== rps24 – 40S ribosomal protein S24 in Xenopus tropicalis ==

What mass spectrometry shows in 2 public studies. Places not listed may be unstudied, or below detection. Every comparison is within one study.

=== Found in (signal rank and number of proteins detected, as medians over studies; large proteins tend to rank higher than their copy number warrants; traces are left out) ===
• back skin; #410 of 2100 (1 study)
• embryo; #520 of 1900 (1 study)
• toe tip; #590 of 2300 (1 study)
• toe tip with claw; #760 of 2100 (1 study)

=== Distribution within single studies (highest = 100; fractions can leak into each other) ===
• back skin 100, toe tip 53, toe tip with claw 38

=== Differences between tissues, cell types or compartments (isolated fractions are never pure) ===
• clawless outer toe tips vs back skin, in Xenopus tropicalis: 1.9× lower (n=3)
• clawed inner toe tips vs back skin, in Xenopus tropicalis: 2.6× lower (n=3)